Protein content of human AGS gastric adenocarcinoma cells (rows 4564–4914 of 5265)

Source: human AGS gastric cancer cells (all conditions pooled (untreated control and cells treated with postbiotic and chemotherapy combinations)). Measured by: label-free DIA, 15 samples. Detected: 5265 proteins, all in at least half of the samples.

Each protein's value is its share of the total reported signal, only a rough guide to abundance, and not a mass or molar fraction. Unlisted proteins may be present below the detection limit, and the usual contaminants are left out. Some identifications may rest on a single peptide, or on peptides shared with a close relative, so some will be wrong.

| rank | gene name | name | share (ppm) |
| --- | --- | --- | --- |
| 4564 | HMGCS2 | Hydroxymethylglutaryl-CoA synthase, mitochondrial | 10 |
| 4565 | RUFY2 | RUN and FYVE domain-containing protein 2 | 10 |
| 4566 | PHACTR4 | Phosphatase and actin regulator 4 | 10 |
| 4567 | HMGN3 | High mobility group nucleosome-binding domain-containing protein 3 | 10 |
| 4568 | INTS12 | Integrator complex subunit 12 | 10 |
| 4569 | SNAI1 | Zinc finger protein SNAI1 | 10 |
| 4570 | TBC1D10A | TBC1 domain family member 10A | 10 |
| 4571 | ADARB1 | Double-stranded RNA-specific editase 1 | 10 |
| 4572 | SLC18A1 | Chromaffin granule amine transporter | 10 |
| 4573 | GSTT1 | Glutathione S-transferase theta-1 | 10 |
| 4574 | ABRAXAS2 | BRISC complex subunit Abraxas 2 | 10 |
| 4575 | FOSL2 | Fos-related antigen 2 | 10 |
| 4576 | LRRC1 | Leucine-rich repeat-containing protein 1 | 10 |
| 4577 | SUGP1 | SURP and G-patch domain-containing protein 1 | 10 |
| 4578 | NEDD9 | Enhancer of filamentation 1 | 10 |
| 4579 | EIF2D | Eukaryotic translation initiation factor 2D | 10 |
| 4580 | ANKHD1 | Ankyrin repeat and KH domain-containing protein 1 | 10 |
| 4581 | MT-ND4 | NADH-ubiquinone oxidoreductase chain 4 | 10 |
| 4582 | OLR1 | Oxidized low-density lipoprotein receptor 1 | 10 |
| 4583 | UGT8 | 2-hydroxyacylsphingosine 1-beta-galactosyltransferase | 10 |
| 4584 | FCF1 | rRNA-processing protein FCF1 homolog | 10 |
| 4585 | TWSG1 | Twisted gastrulation protein homolog 1 | 10 |
| 4586 | STARD3NL | STARD3 N-terminal-like protein | 10 |
| 4587 | PMEL | Melanocyte protein PMEL | 10 |
| 4588 | DERA | Deoxyribose-phosphate aldolase | 10 |
| 4589 | TMEM177 | Transmembrane protein 177 | 10 |
| 4590 | NHSL3 | NHS-like protein 3 | 10 |
| 4591 | FAM3A | Protein FAM3A | 10 |
| 4592 | MLH1 | DNA mismatch repair protein Mlh1 | 10 |
| 4593 | GGCX | Vitamin K-dependent gamma-carboxylase | 10 |
| 4594 | FBXO3 | F-box only protein 3 | 10 |
| 4595 | PLK1 | Serine/threonine-protein kinase PLK1 | 10 |
| 4596 | TRIM24 | Transcription intermediary factor 1-alpha | 10 |
| 4597 | CLASP2 | CLIP-associating protein 2 | 9.9 |
| 4598 | GPAT3 | Glycerol-3-phosphate acyltransferase 3 | 9.9 |
| 4599 | WDR13 | WD repeat-containing protein 13 | 9.9 |
| 4600 | SERINC1 | Serine incorporator 1 | 9.9 |
| 4601 | EPN3 | Epsin-3 | 9.9 |
| 4602 | DNAJC13 | DnaJ homolog subfamily C member 13 | 9.9 |
| 4603 | CIB1 | Calcium and integrin-binding protein 1 | 9.9 |
| 4604 | HEATR5A | HEAT repeat-containing protein 5A | 9.9 |
| 4605 | PRR14 | Proline-rich protein 14 | 9.9 |
| 4606 | GATB | Glutamyl-tRNA(Gln) amidotransferase subunit B, mitochondrial | 9.9 |
| 4607 | GALNT6 | Polypeptide N-acetylgalactosaminyltransferase 6 | 9.9 |
| 4608 | CEP170B | Centrosomal protein of 170 kDa protein B | 9.9 |
| 4609 | ABHD2 | Monoacylglycerol lipase ABHD2 | 9.9 |
| 4610 | ATXN1 | Ataxin-1 | 9.9 |
| 4611 | AMDHD2 | N-acetylglucosamine-6-phosphate deacetylase | 9.9 |
| 4612 | SLC7A7 | Y+L amino acid transporter 1 | 9.9 |
| 4613 | TNFAIP2 | Tumor necrosis factor alpha-induced protein 2 | 9.9 |
| 4614 | HEMK2 | Methyltransferase HEMK2 | 9.9 |
| 4615 | CHMP4BP1 | Putative charged multivesicular body protein 4B-like protein CHMP4BP1 | 9.9 |
| 4616 | BAK1 | Bcl-2 homologous antagonist/killer | 9.9 |
| 4617 | TRIAP1 | TP53-regulated inhibitor of apoptosis 1 | 9.8 |
| 4618 | SLC25A17 | Peroxisomal membrane protein PMP34 | 9.8 |
| 4619 | TPRN | Taperin | 9.8 |
| 4620 | NUDT16 | U8 snoRNA-decapping enzyme | 9.8 |
| 4621 | PACSIN3 | Protein kinase C and casein kinase substrate in neurons protein 3 | 9.8 |
| 4622 | NDRG2 | Protein NDRG2 | 9.8 |
| 4623 | C1orf198 | Uncharacterized protein C1orf198 | 9.8 |
| 4624 | RELA | Transcription factor p65 | 9.8 |
| 4625 | PARP12 | Protein mono-ADP-ribosyltransferase PARP12 | 9.8 |
| 4626 | CEP43 | Centrosomal protein 43 | 9.8 |
| 4627 | CASP10 | Caspase-10 | 9.8 |
| 4628 | RND3 | Rho-related GTP-binding protein RhoE | 9.7 |
| 4629 | RCC1L | RCC1-like G exchanging factor-like protein | 9.7 |
| 4630 | ACBD6 | Acyl-CoA-binding domain-containing protein 6 | 9.7 |
| 4631 | UXT | Protein UXT | 9.7 |
| 4632 | LAMA5 | Laminin subunit alpha-5 | 9.7 |
| 4633 | PDCD2 | Programmed cell death protein 2 | 9.7 |
| 4634 | COG2 | Conserved oligomeric Golgi complex subunit 2 | 9.7 |
| 4635 | PNPLA8 | Calcium-independent phospholipase A2-gamma | 9.7 |
| 4636 | RETREG2 | Reticulophagy regulator 2 | 9.7 |
| 4637 | COMMD10 | COMM domain-containing protein 10 | 9.7 |
| 4638 | SRA1 | Steroid receptor RNA activator 1 | 9.7 |
| 4639 | IGFBP6 | Insulin-like growth factor-binding protein 6 | 9.6 |
| 4640 | SERF2 | Small EDRK-rich factor 2 | 9.6 |
| 4641 | STK17B | Serine/threonine-protein kinase 17B | 9.6 |
| 4642 | ZFTRAF1 | Zinc finger TRAF-type-containing protein 1 | 9.6 |
| 4643 | CCDC50 | Coiled-coil domain-containing protein 50 | 9.6 |
| 4644 | SLC44A1 | Choline transporter-like protein 1 | 9.6 |
| 4645 | NKTR | NK-tumor recognition protein | 9.6 |
| 4646 | C0HM83 | Protein SHMOOSE | 9.6 |
| 4647 | CWC27 | Spliceosome-associated protein CWC27 homolog | 9.6 |
| 4648 | TAOK3 | Serine/threonine-protein kinase TAO3 | 9.6 |
| 4649 | DNAAF10 | Dynein axonemal assembly factor 10 | 9.6 |
| 4650 | ZC3HC1 | Zinc finger C3HC-type protein 1 | 9.6 |
| 4651 | MTIF3 | Translation initiation factor IF-3, mitochondrial | 9.6 |
| 4652 | ANK3 | Ankyrin-3 | 9.5 |
| 4653 | VCPIP1 | Deubiquitinating protein VCPIP1 | 9.5 |
| 4654 | NDRG1 | Protein NDRG1 | 9.5 |
| 4655 | GFM2 | Ribosome-releasing factor 2, mitochondrial | 9.5 |
| 4656 | PCLAF | PCNA-associated factor | 9.5 |
| 4657 | NEDD1 | Protein NEDD1 | 9.5 |
| 4658 | AFAP1 | Actin filament-associated protein 1 | 9.5 |
| 4659 | ITGB5 | Integrin beta-5 | 9.5 |
| 4660 | TMLHE | Trimethyllysine dioxygenase, mitochondrial | 9.5 |
| 4661 | DUSP14 | Dual specificity protein phosphatase 14 | 9.5 |
| 4662 | CCDC9B | Coiled-coil domain-containing protein 9B | 9.5 |
| 4663 | ARRB1 | Beta-arrestin-1 | 9.5 |
| 4664 | TCIRG1 | V-type proton ATPase 116 kDa subunit a 3 | 9.5 |
| 4665 | ASB9 | Ankyrin repeat and SOCS box protein 9 | 9.5 |
| 4666 | RAB24 | Ras-related protein Rab-24 | 9.5 |
| 4667 | RWDD1 | RWD domain-containing protein 1 | 9.5 |
| 4668 | POP5 | Ribonuclease P/MRP protein subunit POP5 | 9.5 |
| 4669 | COL6A1 | Collagen alpha-1(VI) chain | 9.5 |
| 4670 | VPS51 | Vacuolar protein sorting-associated protein 51 homolog | 9.5 |
| 4671 | METTL14 | N(6)-adenosine-methyltransferase non-catalytic subunit METTL14 | 9.5 |
| 4672 | POLA2 | DNA polymerase alpha subunit B | 9.4 |
| 4673 | POMP | Proteasome maturation protein | 9.4 |
| 4674 | WDR48 | WD repeat-containing protein 48 | 9.4 |
| 4675 | ELF1 | ETS-related transcription factor Elf-1 | 9.4 |
| 4676 | NF1 | Neurofibromin | 9.4 |
| 4677 | PEX1 | Peroxisomal ATPase PEX1 | 9.4 |
| 4678 | CCDC32 | Coiled-coil domain-containing protein 32 | 9.4 |
| 4679 | MDC1 | Mediator of DNA damage checkpoint protein 1 | 9.4 |
| 4680 | CADM1 | Cell adhesion molecule 1 | 9.4 |
| 4681 | LRSAM1 | E3 ubiquitin-protein ligase LRSAM1 | 9.4 |
| 4682 | GUSB | Beta-glucuronidase | 9.4 |
| 4683 | FOXK2 | Forkhead box protein K2 | 9.4 |
| 4684 | FAM120B | Constitutive coactivator of peroxisome proliferator-activated receptor gamma | 9.4 |
| 4685 | GALNT1 | Polypeptide N-acetylgalactosaminyltransferase 1 | 9.4 |
| 4686 | GTF2H1 | General transcription factor IIH subunit 1 | 9.4 |
| 4687 | MDM2 | E3 ubiquitin-protein ligase Mdm2 | 9.4 |
| 4688 | UBE4B | Ubiquitin conjugation factor E4 B | 9.4 |
| 4689 | MTARC1 | Mitochondrial amidoxime-reducing component 1 | 9.4 |
| 4690 | MRPL52 | Large ribosomal subunit protein mL52 | 9.4 |
| 4691 | PUS7 | Pseudouridylate synthase 7 homolog | 9.4 |
| 4692 | KLK6 | Kallikrein-6 | 9.4 |
| 4693 | DDX55 | ATP-dependent RNA helicase DDX55 | 9.4 |
| 4694 | DNAJB14 | DnaJ homolog subfamily B member 14 | 9.4 |
| 4695 | PUDP | Pseudouridine-5'-phosphatase | 9.3 |
| 4696 | TCEA2 | Transcription elongation factor A protein 2 | 9.3 |
| 4697 | GNG7 | Guanine nucleotide-binding protein G(I)/G(S)/G(O) subunit gamma-7 | 9.3 |
| 4698 | TRIM32 | E3 ubiquitin-protein ligase TRIM32 | 9.3 |
| 4699 | RBM19 | Probable RNA-binding protein 19 | 9.3 |
| 4700 | KNTC1 | Kinetochore-associated protein 1 | 9.3 |
| 4701 | TTC9 | Tetratricopeptide repeat protein 9A | 9.3 |
| 4702 | TRUB1 | Pseudouridylate synthase TRUB1 | 9.3 |
| 4703 | TOM1 | Target of Myb1 membrane trafficking protein | 9.3 |
| 4704 | ITPRIP | Inositol 1,4,5-trisphosphate receptor-interacting protein | 9.3 |
| 4705 | TXNL4B | Thioredoxin-like protein 4B | 9.3 |
| 4706 | HDDC3 | Guanosine-3',5'-bis(diphosphate) 3'-pyrophosphohydrolase MESH1 | 9.3 |
| 4707 | NUDT2 | Bis(5'-nucleosyl)-tetraphosphatase [asymmetrical] | 9.3 |
| 4708 | SFT2D2 | Vesicle transport protein SFT2B | 9.3 |
| 4709 | COPS7B | COP9 signalosome complex subunit 7b | 9.2 |
| 4710 | ST7 | Suppressor of tumorigenicity 7 protein | 9.2 |
| 4711 | ISG20L2 | Interferon-stimulated 20 kDa exonuclease-like 2 | 9.2 |
| 4712 | NDC80 | Kinetochore protein NDC80 homolog | 9.2 |
| 4713 | POLR3E | DNA-directed RNA polymerase III subunit RPC5 | 9.2 |
| 4714 | SERINC3 | Serine incorporator 3 | 9.2 |
| 4715 | TNFRSF10A | Tumor necrosis factor receptor superfamily member 10A | 9.2 |
| 4716 | HIF1AN | Hypoxia-inducible factor 1-alpha inhibitor | 9.2 |
| 4717 | TRIM33 | E3 ubiquitin-protein ligase TRIM33 | 9.2 |
| 4718 | HOOK1 | Protein Hook homolog 1 | 9.2 |
| 4719 | FPGS | Folylpolyglutamate synthase, mitochondrial | 9.2 |
| 4720 | ARHGAP5 | Rho GTPase-activating protein 5 | 9.2 |
| 4721 | DTNBP1 | Dysbindin | 9.2 |
| 4722 | PRC1 | Protein regulator of cytokinesis 1 | 9.2 |
| 4723 | DHRSX | Polyprenol dehydrogenase | 9.1 |
| 4724 | TAF9 | Transcription initiation factor TFIID subunit 9 | 9.1 |
| 4725 | PPP2R1B | Serine/threonine-protein phosphatase 2A 65 kDa regulatory subunit A beta isoform | 9.1 |
| 4726 | SLC39A7 | Zinc transporter SLC39A7 | 9.1 |
| 4727 | TTC9C | Tetratricopeptide repeat protein 9C | 9.1 |
| 4728 | SMAD5 | Mothers against decapentaplegic homolog 5 | 9.1 |
| 4729 | DIPK2A | Divergent protein kinase domain 2A | 9.1 |
| 4730 | MTIF2 | Translation initiation factor IF-2, mitochondrial | 9.1 |
| 4731 | MARCHF5 | E3 ubiquitin-protein ligase MARCHF5 | 9.1 |
| 4732 | PIGO | GPI ethanolamine phosphate transferase 3, catalytic subunit | 9 |
| 4733 | GRIA4 | Glutamate receptor 4 | 9 |
| 4734 | COQ8B | Atypical kinase COQ8B, mitochondrial | 9 |
| 4735 | TOX4 | TOX high mobility group box family member 4 | 9 |
| 4736 | SERPINI1 | Neuroserpin | 9 |
| 4737 | CCDC97 | Coiled-coil domain-containing protein 97 | 9 |
| 4738 | TKFC | Triokinase/FMN cyclase | 9 |
| 4739 | PIK3R4 | Phosphoinositide 3-kinase regulatory subunit 4 | 9 |
| 4740 | PTGR2 | Prostaglandin reductase 2 | 9 |
| 4741 | LDLR | Low-density lipoprotein receptor | 9 |
| 4742 | MPHOSPH8 | M-phase phosphoprotein 8 | 8.9 |
| 4743 | TDP2 | Tyrosyl-DNA phosphodiesterase 2 | 8.9 |
| 4744 | ATRN | Attractin | 8.9 |
| 4745 | INTS9 | Integrator complex subunit 9 | 8.9 |
| 4746 | KDM2A | Lysine-specific demethylase 2A | 8.9 |
| 4747 | UCKL1 | Uridine-cytidine kinase-like 1 | 8.9 |
| 4748 | TRMT11 | tRNA (guanine(10)-N(2))-methyltransferase TRMT11 | 8.9 |
| 4749 | ARHGEF5 | Rho guanine nucleotide exchange factor 5 | 8.9 |
| 4750 | CCDC186 | Coiled-coil domain-containing protein 186 | 8.9 |
| 4751 | ZNF248 | Zinc finger protein 248 | 8.9 |
| 4752 | SLC25A19 | Mitochondrial thiamine pyrophosphate carrier | 8.9 |
| 4753 | IFI6 | Interferon alpha-inducible protein 6 | 8.9 |
| 4754 | COG5 | Conserved oligomeric Golgi complex subunit 5 | 8.9 |
| 4755 | ENTPD2 | Ectonucleoside triphosphate diphosphohydrolase 2 | 8.9 |
| 4756 | TIMM10B | Mitochondrial import inner membrane translocase subunit Tim10 B | 8.8 |
| 4757 | ABHD4 | (Lyso)-N-acylphosphatidylethanolamine lipase | 8.8 |
| 4758 | FYB2 | FYN-binding protein 2 | 8.8 |
| 4759 | MCMDC2 | Minichromosome maintenance domain-containing protein 2 | 8.8 |
| 4760 | THNSL1 | Threonine synthase-like 1 | 8.8 |
| 4761 | FNDC3A | Fibronectin type-III domain-containing protein 3A | 8.8 |
| 4762 | ZNF280C | Zinc finger protein 280C | 8.8 |
| 4763 | PTPN14 | Tyrosine-protein phosphatase non-receptor type 14 | 8.8 |
| 4764 | IGSF8 | Immunoglobulin superfamily member 8 | 8.8 |
| 4765 | C18orf32 | UPF0729 protein C18orf32 | 8.8 |
| 4766 | RAB27B | Ras-related protein Rab-27B | 8.8 |
| 4767 | ICMT | Protein-S-isoprenylcysteine O-methyltransferase | 8.8 |
| 4768 | UBQLN2 | Ubiquilin-2 | 8.8 |
| 4769 | POLR3B | DNA-directed RNA polymerase III subunit RPC2 | 8.8 |
| 4770 | SLC49A4 | Solute carrier family 49 member 4 | 8.7 |
| 4771 | HSPG2 | Basement membrane-specific heparan sulfate proteoglycan core protein | 8.7 |
| 4772 | PRIM2 | DNA primase large subunit | 8.7 |
| 4773 | MSH3 | DNA mismatch repair protein Msh3 | 8.7 |
| 4774 | CD44 | CD44 antigen | 8.7 |
| 4775 | WLS | Protein wntless homolog | 8.7 |
| 4776 | SCNM1 | Sodium channel modifier 1 | 8.7 |
| 4777 | BRPF1 | Peregrin | 8.7 |
| 4778 | KAT2A | Histone acetyltransferase KAT2A | 8.7 |
| 4779 | ALCAM | CD166 antigen | 8.7 |
| 4780 | PCIF1 | mRNA (2'-O-methyladenosine-N(6)-)-methyltransferase | 8.6 |
| 4781 | TEDC1 | Tubulin epsilon and delta complex protein 1 | 8.6 |
| 4782 | PRUNE1 | Exopolyphosphatase PRUNE1 | 8.6 |
| 4783 | HSD17B8 | (3R)-3-hydroxyacyl-CoA dehydrogenase | 8.6 |
| 4784 | SEC22A | Vesicle-trafficking protein SEC22a | 8.6 |
| 4785 | RPUSD2 | Pseudouridylate synthase RPUSD2 | 8.5 |
| 4786 | NAB2 | NGFI-A-binding protein 2 | 8.5 |
| 4787 | GBP1 | Guanylate-binding protein 1 | 8.5 |
| 4788 | TXNL4A | Thioredoxin-like protein 4A | 8.5 |
| 4789 | FBXL6 | F-box/LRR-repeat protein 6 | 8.5 |
| 4790 | IPO8 | Importin-8 | 8.5 |
| 4791 | OPLAH | 5-oxoprolinase | 8.5 |
| 4792 | CDKAL1 | Threonylcarbamoyladenosine tRNA methylthiotransferase | 8.5 |
| 4793 | MACC1 | Metastasis-associated in colon cancer protein 1 | 8.5 |
| 4794 | SMCR8 | Guanine nucleotide exchange protein SMCR8 | 8.5 |
| 4795 | WDR89 | WD repeat-containing protein 89 | 8.5 |
| 4796 | KIF3A | Kinesin-like protein KIF3A | 8.5 |
| 4797 | RTN4IP1 | NAD(P)H oxidoreductase RTN4IP1, mitochondrial | 8.4 |
| 4798 | RGS10 | Regulator of G-protein signaling 10 | 8.4 |
| 4799 | DCAF5 | DDB1- and CUL4-associated factor 5 | 8.4 |
| 4800 | ZNF800 | Zinc finger protein 800 | 8.4 |
| 4801 | ANKS1A | Ankyrin repeat and SAM domain-containing protein 1A | 8.4 |
| 4802 | NUDT12 | NAD-capped RNA hydrolase NUDT12 | 8.4 |
| 4803 | PPP1R12C | Protein phosphatase 1 regulatory subunit 12C | 8.4 |
| 4804 | ZFAND6 | AN1-type zinc finger protein 6 | 8.4 |
| 4805 | ARHGAP8 | Rho GTPase-activating protein 8 | 8.4 |
| 4806 | CALB2 | Calretinin | 8.4 |
| 4807 | CYP20A1 | Cytochrome P450 20A1 | 8.4 |
| 4808 | ELMO2 | Engulfment and cell motility protein 2 | 8.4 |
| 4809 | PIP5K1A | Phosphatidylinositol 4-phosphate 5-kinase type-1 alpha | 8.3 |
| 4810 | OCRL | Inositol polyphosphate 5-phosphatase OCRL | 8.3 |
| 4811 | DPF2 | Zinc finger protein ubi-d4 | 8.3 |
| 4812 | KIDINS220 | Kinase D-interacting substrate of 220 kDa | 8.3 |
| 4813 | MRTFB | Myocardin-related transcription factor B | 8.3 |
| 4814 | GAST | Gastrin | 8.3 |
| 4815 | NCAPG2 | Condensin-2 complex subunit G2 | 8.3 |
| 4816 | KIF20A | Kinesin-like protein KIF20A | 8.2 |
| 4817 | MPP7 | MAGUK p55 subfamily member 7 | 8.2 |
| 4818 | RNF213 | E3 ubiquitin-protein ligase RNF213 | 8.2 |
| 4819 | CYTH3 | Cytohesin-3 | 8.2 |
| 4820 | DCAF11 | DDB1- and CUL4-associated factor 11 | 8.2 |
| 4821 | PLCD3 | 1-phosphatidylinositol 4,5-bisphosphate phosphodiesterase delta-3 | 8.2 |
| 4822 | DHX57 | Putative ATP-dependent RNA helicase DHX57 | 8.2 |
| 4823 | EI24 | Etoposide-induced protein 2.4 homolog | 8.2 |
| 4824 | B3GNT2 | N-acetyllactosaminide beta-1,3-N-acetylglucosaminyltransferase 2 | 8.2 |
| 4825 | CLN6 | Ceroid-lipofuscinosis neuronal protein 6 | 8.1 |
| 4826 | KIF1B | Kinesin-like protein KIF1B | 8.1 |
| 4827 | GCH1 | GTP cyclohydrolase 1 | 8.1 |
| 4828 | ABR | Active breakpoint cluster region-related protein | 8.1 |
| 4829 | DNLZ | DNL-type zinc finger protein | 8.1 |
| 4830 | ERBB2 | Receptor tyrosine-protein kinase erbB-2 | 8.1 |
| 4831 | PSMG4 | Proteasome assembly chaperone 4 | 8.1 |
| 4832 | OTUD4 | OTU domain-containing protein 4 | 8.1 |
| 4833 | SHCBP1 | SHC SH2 domain-binding protein 1 | 8.1 |
| 4834 | ARHGEF11 | Rho guanine nucleotide exchange factor 11 | 8.1 |
| 4835 | RGPD8/RGPD5 | RANBP2-like and GRIP domain-containing protein 8 | 8.1 |
| 4836 | BCAS1 | Breast carcinoma-amplified sequence 1 | 8.1 |
| 4837 | TANC1 | Protein TANC1 | 8.1 |
| 4838 | PLEKHO2 | Pleckstrin homology domain-containing family O member 2 | 8 |
| 4839 | ANKMY2 | Ankyrin repeat and MYND domain-containing protein 2 | 8 |
| 4840 | ACYP2 | Acylphosphatase-2 | 8 |
| 4841 | RBMX2 | RNA-binding motif protein, X-linked 2 | 8 |
| 4842 | MRPL32 | Large ribosomal subunit protein bL32m | 8 |
| 4843 | FKRP | Ribitol 5-phosphate transferase FKRP | 8 |
| 4844 | GTF3C6 | General transcription factor 3C polypeptide 6 | 8 |
| 4845 | CHAF1B | Chromatin assembly factor 1 subunit B | 8 |
| 4846 | ISG20 | Interferon-stimulated gene 20 kDa protein | 7.9 |
| 4847 | INAVA | Innate immunity activator protein | 7.9 |
| 4848 | GFER | FAD-linked sulfhydryl oxidase ALR | 7.9 |
| 4849 | ZMYM2 | Zinc finger MYM-type protein 2 | 7.9 |
| 4850 | QTRT2 | Queuine tRNA-ribosyltransferase accessory subunit 2 | 7.9 |
| 4851 | PPTC7 | Protein phosphatase PTC7 homolog | 7.9 |
| 4852 | SYF2 | Pre-mRNA-splicing factor SYF2 | 7.9 |
| 4853 | C19orf12 | Protein C19orf12 | 7.9 |
| 4854 | YJU2 | Splicing factor YJU2 | 7.9 |
| 4855 | VAV2 | Guanine nucleotide exchange factor VAV2 | 7.9 |
| 4856 | C14orf119 | Uncharacterized protein C14orf119 | 7.9 |
| 4857 | PPP1R21 | Protein phosphatase 1 regulatory subunit 21 | 7.9 |
| 4858 | BMP2K | BMP-2-inducible protein kinase | 7.9 |
| 4859 | SNX8 | Sorting nexin-8 | 7.8 |
| 4860 | DYNLT3 | Dynein light chain Tctex-type 3 | 7.8 |
| 4861 | MON2 | Protein MON2 homolog | 7.8 |
| 4862 | GATA6 | Transcription factor GATA-6 | 7.8 |
| 4863 | NDUFAF6 | NADH dehydrogenase (ubiquinone) complex I, assembly factor 6 | 7.8 |
| 4864 | RP9 | Retinitis pigmentosa 9 protein | 7.8 |
| 4865 | LRP1 | Prolow-density lipoprotein receptor-related protein 1 | 7.8 |
| 4866 | OARD1 | ADP-ribose glycohydrolase OARD1 | 7.8 |
| 4867 | MTERF3 | Transcription termination factor 3, mitochondrial | 7.8 |
| 4868 | S100A8 | Protein S100-A8 | 7.8 |
| 4869 | OTULINL | Inactive ubiquitin thioesterase OTULINL | 7.8 |
| 4870 | ANKRD28 | Serine/threonine-protein phosphatase 6 regulatory ankyrin repeat subunit A | 7.7 |
| 4871 | CHD1 | Chromodomain-helicase-DNA-binding protein 1 | 7.7 |
| 4872 | SPECC1 | Cytospin-B | 7.7 |
| 4873 | CST7 | Cystatin-F | 7.7 |
| 4874 | CRYBG3 | Very large A-kinase anchor protein | 7.7 |
| 4875 | CDK11A | Cyclin-dependent kinase 11A | 7.7 |
| 4876 | SDHAF1 | Succinate dehydrogenase assembly factor 1, mitochondrial | 7.7 |
| 4877 | DAB2 | Disabled homolog 2 | 7.7 |
| 4878 | KDM4A | Lysine-specific demethylase 4A | 7.7 |
| 4879 | ZMYND8 | MYND-type zinc finger-containing chromatin reader ZMYND8 | 7.6 |
| 4880 | JUNB | Transcription factor JunB | 7.6 |
| 4881 | SRFBP1 | Serum response factor-binding protein 1 | 7.6 |
| 4882 | ZNF574 | Zinc finger protein 574 | 7.6 |
| 4883 | CCNH | Cyclin-H | 7.6 |
| 4884 | YIPF6 | Protein YIPF6 | 7.6 |
| 4885 | RIOK1 | Serine/threonine-protein kinase RIO1 | 7.6 |
| 4886 | STXBP5 | Syntaxin-binding protein 5 | 7.6 |
| 4887 | CENPB | Major centromere autoantigen B | 7.6 |
| 4888 | RPRD2 | Regulation of nuclear pre-mRNA domain-containing protein 2 | 7.6 |
| 4889 | USP24 | Ubiquitin carboxyl-terminal hydrolase 24 | 7.6 |
| 4890 | SDE2 | Splicing regulator SDE2 | 7.5 |
| 4891 | ECSIT | Evolutionarily conserved signaling intermediate in Toll pathway, mitochondrial | 7.5 |
| 4892 | PGAP4 | GPI-N-acetylgalactosamine transferase PGAP4 | 7.5 |
| 4893 | POFUT2 | GDP-fucose protein O-fucosyltransferase 2 | 7.5 |
| 4894 | PLEKHB2 | Pleckstrin homology domain-containing family B member 2 | 7.5 |
| 4895 | TMEM259 | Membralin | 7.4 |
| 4896 | TRAPPC12 | Trafficking protein particle complex subunit 12 | 7.4 |
| 4897 | RAB17 | Ras-related protein Rab-17 | 7.4 |
| 4898 | GPATCH4 | G patch domain-containing protein 4 | 7.4 |
| 4899 | DAAM1 | Disheveled-associated activator of morphogenesis 1 | 7.4 |
| 4900 | COMMD2 | COMM domain-containing protein 2 | 7.4 |
| 4901 | SMC5 | Structural maintenance of chromosomes protein 5 | 7.3 |
| 4902 | SYK | Tyrosine-protein kinase SYK | 7.3 |
| 4903 | TIMM29 | Mitochondrial import inner membrane translocase subunit Tim29 | 7.3 |
| 4904 | GMNN | Geminin | 7.3 |
| 4905 | RAPH1 | Ras-associated and pleckstrin homology domains-containing protein 1 | 7.3 |
| 4906 | RABEP1 | Rab GTPase-binding effector protein 1 | 7.3 |
| 4907 | CNOT2 | CCR4-NOT transcription complex subunit 2 | 7.2 |
| 4908 | TMEM41B | Transmembrane protein 41B | 7.2 |
| 4909 | DLG3 | Disks large homolog 3 | 7.2 |
| 4910 | ZNG1B/ZNG1A | Zinc-regulated GTPase metalloprotein activator 1B | 7.2 |
| 4911 | PHRF1 | PHD and RING finger domain-containing protein 1 | 7.2 |
| 4912 | FSTL3 | Follistatin-related protein 3 | 7.2 |
| 4913 | TXNIP | Thioredoxin-interacting protein | 7.2 |
| 4914 | OXNAD1 | Oxidoreductase NAD-binding domain-containing protein 1 | 7.2 |